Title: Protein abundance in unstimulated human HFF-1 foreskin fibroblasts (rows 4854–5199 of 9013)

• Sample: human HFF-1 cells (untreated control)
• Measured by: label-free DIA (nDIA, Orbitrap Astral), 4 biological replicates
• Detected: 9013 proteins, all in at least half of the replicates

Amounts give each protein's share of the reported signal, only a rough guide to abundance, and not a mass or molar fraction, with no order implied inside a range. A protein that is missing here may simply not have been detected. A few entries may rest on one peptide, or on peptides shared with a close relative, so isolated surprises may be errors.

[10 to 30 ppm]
Symbol	Name
AAMP	Angio-associated migratory cell protein
AATF	Protein AATF
ACD	Adrenocortical dysplasia protein homolog
ACYP2	Acylphosphatase-2
ADCY3	Adenylate cyclase type 3
ADNP	Activity-dependent neuroprotector homeobox protein
AGAP3	Arf-GAP with GTPase, ANK repeat and PH domain-containing protein 3
AKR1C3	Aldo-keto reductase family 1 member C3
ALG11	GDP-Man:Man(3)GlcNAc(2)-PP-Dol alpha-1,2-mannosyltransferase
ALKBH6	Probable RNA/DNA demethylase ALKBH6
AMZ2	Archaemetzincin-2
ANKEF1	Ankyrin repeat and EF-hand domain-containing protein 1
ANKRD1	Ankyrin repeat domain-containing protein 1
AP3M2	AP-3 complex subunit mu-2
AP4E1	AP-4 complex subunit epsilon-1
APBB1	Amyloid beta precursor protein binding family B member 1
APOBEC3C	DNA dC->dU-editing enzyme APOBEC-3C
ARHGAP21	Rho GTPase-activating protein 21
ATG101	Autophagy-related protein 101
ATP11C	Phospholipid-transporting ATPase IG
ATP9B	Probable phospholipid-transporting ATPase IIB
ATPAF1	ATP synthase mitochondrial F1 complex assembly factor 1
B3GLCT	Beta-1,3-glucosyltransferase
BCAP29	B-cell receptor-associated protein 29
BIN3	Bridging integrator 3
BLOC1S4	Biogenesis of lysosome-related organelles complex 1 subunit 4
BRAP	BRCA1-associated protein
BRPF1	Peregrin
C15orf40	UPF0235 protein C15orf40
C1GALT1	Glycoprotein-N-acetylgalactosamine 3-beta-galactosyltransferase 1
C3	Complement C3
CAPN7	Calpain-7
CASP4	Caspase-4
CBX8	Chromobox protein homolog 8
CCDC12	Coiled-coil domain-containing protein 12
CCDC137	Coiled-coil domain-containing protein 137
CCDC86	Coiled-coil domain-containing protein 86
CCDC88A	Girdin
CCM2	Cerebral cavernous malformations 2 protein
CCNK	Cyclin-K
CDC123	Translation initiation factor eIF2 assembly protein
CENPC	Centromere protein C
CEP131	Centrosomal protein of 131 kDa
CETN1	Centrin-1
CKM	Creatine kinase M-type
CLASP2	CLIP-associating protein 2
COQ6	Ubiquinone biosynthesis monooxygenase COQ6, mitochondrial
CORO7	Coronin-7
CPSF4	Cleavage and polyadenylation specificity factor subunit 4
CTH	Cystathionine gamma-lyase
CTSH	Pro-cathepsin H
CXorf38	Uncharacterized protein CXorf38
DCAF6	DDB1- and CUL4-associated factor 6
DDX10	Probable ATP-dependent RNA helicase DDX10
DDX31	ATP-dependent DNA helicase DDX31
DEGS1	Sphingolipid delta(4)-desaturase DES1
DENND1A	DENN domain-containing protein 1A
DENND3	DENN domain-containing protein 3
DGLUCY	D-glutamate cyclase, mitochondrial
DHFR	Dihydrofolate reductase
DNTTIP2	Deoxynucleotidyltransferase terminal-interacting protein 2
DOCK11	Dedicator of cytokinesis protein 11
DOCK9	Dedicator of cytokinesis protein 9
DPAGT1	UDP-N-acetylglucosamine--dolichyl-phosphate N-acetylglucosaminephosphotransferase
DPYSL4	Dihydropyrimidinase-related protein 4
DSP	Desmoplakin
DTNBP1	Dysbindin
DUSP12	Dual specificity protein phosphatase 12
DVL3	Segment polarity protein dishevelled homolog DVL-3
DYM	Dymeclin
EEF2K	Eukaryotic elongation factor 2 kinase
EIF2D	Eukaryotic translation initiation factor 2D
EIF4E2	Eukaryotic translation initiation factor 4E type 2
ELAC1	Zinc phosphodiesterase ELAC protein 1
ELOA	Elongin-A
EPC2	Enhancer of polycomb homolog 2
EPS8	Epidermal growth factor receptor kinase substrate 8
ERCC3	General transcription and DNA repair factor IIH helicase/translocase subunit XPB
EVL	Ena/VASP-like protein
EXT2	Exostosin-2
FADD	FAS-associated death domain protein
FADS1	Acyl-CoA (8-3)-desaturase
FADS3	Fatty acid desaturase 3
FAM120C	Constitutive coactivator of PPAR-gamma-like protein 2
FAM32A	Protein FAM32A
FASTKD5	FAST kinase domain-containing protein 5, mitochondrial
FCF1	rRNA-processing protein FCF1 homolog
FCGRT	IgG receptor FcRn large subunit p51
GALK2	N-acetylgalactosamine kinase
GALT	Galactose-1-phosphate uridylyltransferase
GATB	Glutamyl-tRNA(Gln) amidotransferase subunit B, mitochondrial
GGA1	ADP-ribosylation factor-binding protein GGA1
GGT1	Glutathione hydrolase 1 proenzyme
GLE1	mRNA export factor GLE1
GLT8D2	Glycosyltransferase 8 domain-containing protein 2
GMEB2	Glucocorticoid modulatory element-binding protein 2
GNB1L	Guanine nucleotide-binding protein subunit beta-like protein 1
GNPAT	Dihydroxyacetone phosphate acyltransferase
GOSR1	Golgi SNAP receptor complex member 1
GPAT4	Glycerol-3-phosphate acyltransferase 4
GPHN	Gephyrin
GRAMD2B	GRAM domain-containing protein 2B
GSTCD	Glutathione S-transferase C-terminal domain-containing protein
GTF2H2	General transcription factor IIH subunit 2
GTF3C3	General transcription factor 3C polypeptide 3
GTF3C5	General transcription factor 3C polypeptide 5
GTPBP10	GTP-binding protein 10
HACL1	2-hydroxyacyl-CoA lyase 1
HELB	DNA helicase B
HIP1R	Huntingtin-interacting protein 1-related protein
HLA-H	Putative HLA class I histocompatibility antigen, alpha chain H
HLCS	Biotin--protein ligase
HPS5	BLOC-2 complex member HPS5
HSD17B2	17-beta-hydroxysteroid dehydrogenase type 2
HSDL1	Inactive hydroxysteroid dehydrogenase-like protein 1
HSPB8	Heat shock protein beta-8
IGFBP2	Insulin-like growth factor-binding protein 2
IGFBP6	Insulin-like growth factor-binding protein 6
INIP	SOSS complex subunit C
INSR	Insulin receptor
ITGB3	Integrin beta-3
ITPR2	Inositol 1,4,5-trisphosphate-gated calcium channel ITPR2
ITPRIP	Inositol 1,4,5-trisphosphate receptor-interacting protein
IVNS1ABP	Influenza virus NS1A-binding protein
JUP	Junction plakoglobin
KAT5	Histone acetyltransferase KAT5
KCTD10	BTB/POZ domain-containing adapter for CUL3-mediated RhoA degradation protein 3
KCTD5	BTB/POZ domain-containing protein KCTD5
KIAA1143	Uncharacterized protein KIAA1143
KIAA1217	Sickle tail protein homolog
KIF20A	Kinesin-like protein KIF20A
KLHL22	Kelch-like protein 22
KYAT1	Kynurenine--oxoglutarate transaminase 1
L3HYPDH	Trans-3-hydroxy-L-proline dehydratase
LETMD1	LETM1 domain-containing protein 1
LGALS8	Galectin-8
LIG1	DNA ligase 1
LIMS2	LIM and senescent cell antigen-like-containing domain protein 2
LOXL3	Lysyl oxidase homolog 3
LRRC14	Leucine-rich repeat-containing protein 14
LSAMP	Limbic system-associated membrane protein
MAD1L1	Mitotic spindle assembly checkpoint protein MAD1
MAN2B2	Epididymis-specific alpha-mannosidase
MAP2	Microtubule-associated protein 2
MAP2K6	Dual specificity mitogen-activated protein kinase kinase 6
MAP3K2	Mitogen-activated protein kinase kinase kinase 2
MAP3K4	Mitogen-activated protein kinase kinase kinase 4
MAP7D3	MAP7 domain-containing protein 3
MARK3	MAP/microtubule affinity-regulating kinase 3
MAU2	MAU2 chromatid cohesion factor homolog
MCEE	Methylmalonyl-CoA epimerase, mitochondrial
MCM3AP	Germinal-center associated nuclear protein
MDP1	Magnesium-dependent phosphatase 1
MED13L	Mediator of RNA polymerase II transcription subunit 13-like
MED17	Mediator of RNA polymerase II transcription subunit 17
MED18	Mediator of RNA polymerase II transcription subunit 18
MED31	Mediator of RNA polymerase II transcription subunit 31
METTL9	Protein-L-histidine N-pros-methyltransferase
MFSD5	Molybdate-anion transporter
MGARP	Protein MGARP
MGME1	Mitochondrial genome maintenance exonuclease 1
MGRN1	E3 ubiquitin-protein ligase MGRN1
MICAL3	[F-actin]-monooxygenase MICAL3
MLKL	Mixed lineage kinase domain-like protein
MLST8	Target of rapamycin complex subunit LST8
MOB1A	MOB kinase activator 1A
MOB4	MOB-like protein phocein
MORF4L1	Mortality factor 4-like protein 1
MPDZ	Multiple PDZ domain protein
MPHOSPH8	M-phase phosphoprotein 8
MRGBP	MRG/MORF4L-binding protein
MRPL44	Large ribosomal subunit protein mL44
MRPS18B	Small ribosomal subunit protein mS40
MRPS30	Large ribosomal subunit protein mL65
MSRA	Mitochondrial peptide methionine sulfoxide reductase
MTFR1L	Mitochondrial fission regulator 1-like
MTMR1	Phosphatidylinositol-3-phosphate phosphatase MTMR1
MZT2B	Mitotic-spindle organizing protein 2B
NAA80	N-alpha-acetyltransferase 80
NAB2	NGFI-A-binding protein 2
NAV1	Neuron navigator 1
NBEAL1	Neurobeachin-like protein 1
NBL1	Neuroblastoma suppressor of tumorigenicity 1
NCS1	Neuronal calcium sensor 1
NEGR1	Neuronal growth regulator 1
NEK2	Serine/threonine-protein kinase Nek2
NEMP1	Nuclear envelope integral membrane protein 1
NFATC4	Nuclear factor of activated T-cells, cytoplasmic 4
NFIX	Nuclear factor 1 X-type
NIPBL	Nipped-B-like protein
NLRX1	NLR family member X1
NMRAL1	NmrA-like family domain-containing protein 1
NOL4L	Nucleolar protein 4-like
NRBF2	Nuclear receptor-binding factor 2
NSUN5	28S rRNA (cytosine-C(5))-methyltransferase
NUS1	Dehydrodolichyl diphosphate synthase complex subunit NUS1
OGFOD3	2-oxoglutarate and iron-dependent oxygenase domain-containing protein 3
OPLAH	5-oxoprolinase
OSBP2	Oxysterol-binding protein 2
PALS1	Protein PALS1
PARG	Poly(ADP-ribose) glycohydrolase
PARVB	Beta-parvin
PBK	Lymphokine-activated killer T-cell-originated protein kinase
PBX2	Pre-B-cell leukemia transcription factor 2
PCCA	Propionyl-CoA carboxylase alpha chain, mitochondrial
PCNT	Pericentrin
PDCL3	Phosducin-like protein 3
PDE6D	Retinal rod rhodopsin-sensitive cGMP 3',5'-cyclic phosphodiesterase subunit delta
PDPK2P	Putative 3-phosphoinositide-dependent protein kinase 2
PET100	Protein PET100 homolog, mitochondrial
PHAF1	Phagosome assembly factor 1
PHKA1	Phosphorylase b kinase regulatory subunit alpha, skeletal muscle isoform
PHKA2	Phosphorylase b kinase regulatory subunit alpha, liver isoform
PHKG2	Phosphorylase b kinase gamma catalytic chain, liver/testis isoform
PHRF1	PHD and RING finger domain-containing protein 1
PHYKPL	5-phosphohydroxy-L-lysine phospho-lyase
PIKFYVE	1-phosphatidylinositol 3-phosphate 5-kinase
PISD	Phosphatidylserine decarboxylase proenzyme, mitochondrial
PITPNM1	Membrane-associated phosphatidylinositol transfer protein 1
PKD2	Polycystin-2
PLCB1	1-phosphatidylinositol 4,5-bisphosphate phosphodiesterase beta-1
PLEKHA1	Pleckstrin homology domain-containing family A member 1
PLEKHA2	Pleckstrin homology domain-containing family A member 2
PLEKHA6	Pleckstrin homology domain-containing family A member 6
PLEKHF1	Pleckstrin homology domain-containing family F member 1
PLPP6	Polyisoprenoid diphosphate/phosphate phosphohydrolase PLPP6
PLSCR3	Phospholipid scramblase 3
POGK	Pogo transposable element with KRAB domain
POMGNT2	Protein O-linked-mannose beta-1,4-N-acetylglucosaminyltransferase 2
PPIL2	RING-type E3 ubiquitin-protein ligase PPIL2
PPIP5K1	Inositol hexakisphosphate and diphosphoinositol-pentakisphosphate kinase 1
PPP1R13L	RelA-associated inhibitor
PSEN1	Presenilin-1
PSTPIP2	Proline-serine-threonine phosphatase-interacting protein 2
PTPN13	Tyrosine-protein phosphatase non-receptor type 13
PTPRD	Receptor-type tyrosine-protein phosphatase delta
PURG	Purine-rich element-binding protein gamma
RAB33B	Ras-related protein Rab-33B
RALBP1	RalA-binding protein 1
RAPGEF6	Rap guanine nucleotide exchange factor 6
RBBP5	Retinoblastoma-binding protein 5
RBM5	RNA-binding protein 5
RDH10	Retinol dehydrogenase 10
REPIN1	DNA-binding protein REPIN1
RGCC	Regulator of cell cycle RGCC
RICTOR	Rapamycin-insensitive companion of mTOR
RINT1	RAD50-interacting protein 1
RIOX1	Ribosomal oxygenase 1
RNASEH2A	Ribonuclease H2 subunit A
RNF220	E3 ubiquitin-protein ligase RNF220
RNF25	E3 ubiquitin-protein ligase RNF25
ROBO1	Roundabout homolog 1
RPL26L1	Ribosomal protein uL24-like
RTF2	Replication termination factor 2
RTN4IP1	NAD(P)H oxidoreductase RTN4IP1, mitochondrial
SAC3D1	SAC3 domain-containing protein 1
SCARF2	Scavenger receptor class F member 2
SDAD1	Protein SDA1 homolog
SEMA5A	Semaphorin-5A
SERINC1	Serine incorporator 1
SERPING1	Plasma protease C1 inhibitor
SETX	Probable helicase senataxin
SFSWAP	Splicing factor, suppressor of white-apricot homolog
SFT2D3	Vesicle transport protein SFT2C
SIK3	Serine/threonine-protein kinase SIK3
SIRT5	NAD-dependent protein deacylase sirtuin-5, mitochondrial
SLC15A4	Solute carrier family 15 member 4
SLC1A4	Neutral amino acid transporter A
SLC25A32	Solute carrier family 25 member 32
SLC27A3	Long-chain fatty acid transport protein 3
SLC27A5	Long-chain fatty acid transport protein 5
SLC2A10	Solute carrier family 2, facilitated glucose transporter member 10
SLC35F6	Solute carrier family 35 member F6
SLC38A1	Sodium-coupled neutral amino acid symporter 1
SLC43A3	Equilibrative nucleobase transporter 1
SLC4A11	Solute carrier family 4 member 11
SLC8A1	Sodium/calcium exchanger 1
SLMAP	Sarcolemmal membrane-associated protein
SMARCD3	SWI/SNF-related matrix-associated actin-dependent regulator of chromatin subfamily D member 3
SMTN	Smoothelin
SNRNP27	U4/U6.U5 small nuclear ribonucleoprotein 27 kDa protein
SOWAHC	Ankyrin repeat domain-containing protein SOWAHC
SPAG1	Sperm-associated antigen 1
SPAST	Spastin
SPG11	Spatacsin
SPNS1	Protein spinster homolog 1
STAMBPL1	AMSH-like protease
STK38L	Serine/threonine-protein kinase 38-like
SULF1	Extracellular sulfatase Sulf-1
SUMF1	Formylglycine-generating enzyme
SURF2	Surfeit locus protein 2
SYNRG	Synergin gamma
TAOK2	Serine/threonine-protein kinase TAO2
TARBP2	RISC-loading complex subunit TARBP2
TBC1D10A	TBC1 domain family member 10A
TBC1D8B	TBC1 domain family member 8B
TBCK	TBC domain-containing protein kinase-like protein
TBL1X	F-box-like/WD repeat-containing protein TBL1X
TBX3	T-box transcription factor TBX3
TCTN1	Tectonic-1
TEX2	Testis-expressed protein 2
TFB2M	Dimethyladenosine transferase 2, mitochondrial
THOC5	THO complex subunit 5
TMEM128	Transmembrane protein 128
TMEM131	Transmembrane protein 131
TMEM237	Transmembrane protein 237
TMF1	TATA element modulatory factor
TMLHE	Trimethyllysine dioxygenase, mitochondrial
TNFAIP8	Tumor necrosis factor alpha-induced protein 8
TNRC6B	Trinucleotide repeat-containing gene 6B protein
TRIM33	E3 ubiquitin-protein ligase TRIM33
TRMT11	tRNA (guanine(10)-N(2))-methyltransferase TRMT11
TRMT1L	tRNA (guanine(27)-N(2))-dimethyltransferase
TSPYL1	Testis-specific Y-encoded-like protein 1
TTC13	Tetratricopeptide repeat protein 13
TTC28	Tetratricopeptide repeat protein 28
TTC38	Tetratricopeptide repeat protein 38
UBE2A	Ubiquitin-conjugating enzyme E2 A
UBE2C	Ubiquitin-conjugating enzyme E2 C
UBE2E2	Ubiquitin-conjugating enzyme E2 E2
UBR2	E3 ubiquitin-protein ligase UBR2
UBR7	Putative E3 ubiquitin-protein ligase UBR7
UGGT2	UDP-glucose:glycoprotein glucosyltransferase 2
UHRF1	E3 ubiquitin-protein ligase UHRF1
UPF3B	Regulator of nonsense transcripts 3B
USP13	Ubiquitin carboxyl-terminal hydrolase 13
USP25	Ubiquitin carboxyl-terminal hydrolase 25
USP46	Ubiquitin carboxyl-terminal hydrolase 46
USP6NL	USP6 N-terminal-like protein
UTP14C	U3 small nucleolar RNA-associated protein 14 homolog C
VANGL1	Vang-like protein 1
VEZF1	Vascular endothelial zinc finger 1
VPS41	Vacuolar protein sorting-associated protein 41 homolog
VPS8	Vacuolar protein sorting-associated protein 8 homolog
WDFY3	WD repeat and FYVE domain-containing protein 3
WDR4	tRNA (guanine-N(7)-)-methyltransferase non-catalytic subunit WDR4
WDR46	WD repeat-containing protein 46
WDR81	WD repeat-containing protein 81
YEATS4	YEATS domain-containing protein 4
YPEL5	Protein yippee-like 5
YTHDC2	3'-5' RNA helicase YTHDC2
ZBTB8OS	Protein archease
ZC3H4	Zinc finger CCCH domain-containing protein 4
ZDHHC20	Palmitoyltransferase ZDHHC20
ZFAND2B	AN1-type zinc finger protein 2B
ZMYM4	Zinc finger MYM-type protein 4